# Hordeum vulgare F2CV88 40S ribosomal protein S26

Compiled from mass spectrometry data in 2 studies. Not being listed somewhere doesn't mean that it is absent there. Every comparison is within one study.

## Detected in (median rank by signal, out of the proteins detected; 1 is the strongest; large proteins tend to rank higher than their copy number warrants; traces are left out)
- root; #210 of 1900 (1 study)
- shoot; #330 of 1800 (1 study)
- root tip; #1400 of 3900 (1 study)

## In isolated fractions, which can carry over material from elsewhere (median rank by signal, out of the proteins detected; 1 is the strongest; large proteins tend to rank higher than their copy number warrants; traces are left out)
- root tip, chromosomes; #610 of 3400 (1 study)
- root tip, chromosome-depleted fraction; #720 of 4200 (1 study)